# rnf213a E3 ubiquitin-protein ligase rnf213-alpha, Danio rerio

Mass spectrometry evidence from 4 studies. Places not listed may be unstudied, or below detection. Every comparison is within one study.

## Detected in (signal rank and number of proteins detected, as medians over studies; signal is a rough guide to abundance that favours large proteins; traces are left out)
- sperm: rank 1200 of 4700 (1 study)
- embryo: rank 1100 of 3800 (1 study)
- larval trunk: rank 2200 of 6800 (1 study)

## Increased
- day 14 (stationary phase) vs day 8 (exponential phase), in zebrafish PAC2 embryonic cell line cultured cells: 1.7-fold (n=4)